## GLU2 Ferredoxin-dependent glutamate synthase 2, chloroplastic in Arabidopsis thaliana

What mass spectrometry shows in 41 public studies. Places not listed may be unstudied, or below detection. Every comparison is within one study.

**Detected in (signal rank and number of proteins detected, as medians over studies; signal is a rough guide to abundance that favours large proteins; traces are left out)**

- root; rank 550 of 5700 (6 studies, 220 to 790)
- cell suspension culture; rank 860 of 4800 (1 study)
- seedling; rank 960 of 4500 (14 studies, middle half 640 to 1500)
- leaf epidermis (Arabidopsis thaliana with Fusarium graminearum); rank 930 of 3600 (1 study)
- leaf epidermis; rank 1100 of 3700 (1 study)
- seed; rank 1600 of 7800 (1 study)
- cultured cells; rank 1100 of 3500 (3 studies, 880 to 1500)
- mature pollen; rank 1400 of 3700 (1 study)
- dry seed; rank 1200 of 2800 (1 study)
- shoot; rank 2100 of 4100 (4 studies, 1100 to 2400)
- whole plant; rank 2600 of 4600 (5 studies, 720 to 6600)

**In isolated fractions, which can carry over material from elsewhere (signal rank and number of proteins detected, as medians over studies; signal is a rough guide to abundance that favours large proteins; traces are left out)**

- hypocotyl, cytosol; rank 290 of 2900 (1 study)
- leaf, membranes; rank 410 of 1500 (1 study)
- cotyledon, soluble fraction; rank 500 of 1800 (1 study)
- seed, polysomes; rank 1200 of 6400 (1 study)
- seed, monosomes; rank 1300 of 5900 (1 study)
- cell suspension culture, soluble fraction; rank 1300 of 6000 (1 study)

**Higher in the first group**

- jasmonic acid vs control medium, in chromatin-enriched fraction of 5-day-old etiolated Arabidopsis thaliana al6 mutant seedling shoots: 2.9-fold (n=3)
- Cvi-0 vs Col-0, imbibed seeds, monosomal fraction, in seeds of Arabidopsis thaliana accession Cvi-0 vs seeds of Arabidopsis thaliana accession Col-0: 2-fold (n=3)
- Cvi-0 vs Col-0, imbibed seeds, polysomal fraction, in seeds of Arabidopsis thaliana accession Cvi-0 vs seeds of Arabidopsis thaliana accession Col-0: 2.1-fold (n=3)
- clpc1 mutant vs wild type, in seedlings of Arabidopsis thaliana Col-0: 2.3-fold (n=3)
- gun1-101 clpc1 double mutant (20 days) vs wild type (11 days), in seedlings of Arabidopsis thaliana Col-0: 2.7-fold (n=3)
- 72 h white light vs 0 h (etiolated), in whole seedlings of Arabidopsis thaliana Col-0 grown 3 days in the dark: 2-fold (n=3)
- 150 mM NaCl for 2 days vs untreated, in Col-0, in seedlings of Arabidopsis thaliana Col-0: 1.5-fold (n=3)
- nitrogen starvation vs control with nitrogen, in Arabidopsis thaliana Col-0 plants: 2.5-fold (n=4)
- nitrogen starvation vs control with nitrogen, in atg5 knockout, in Arabidopsis thaliana plants: 2.2-fold (n=4)
- nitrogen starvation vs control with nitrogen, in atg7 knockout, in Arabidopsis thaliana plants: 2.3-fold (n=4)
- nitrogen starvation vs control with nitrogen, in atg8 nine-gene mutant, in Arabidopsis thaliana plants: 2.4-fold (n=4)

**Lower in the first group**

- 10 mM KNO3 vs 1 mM KNO3, in anac mutant, in roots of 11-day-old Arabidopsis thaliana seedlings: 1.6-fold (n=3)

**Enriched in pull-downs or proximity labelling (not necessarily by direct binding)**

- Turbo-FMT pull-down vs Turbo-YFP pull-down, in streptavidin pull-downs of biotinylated proteins from Arabidopsis thaliana seedlings: quantified only in Turbo-FMT (n=2)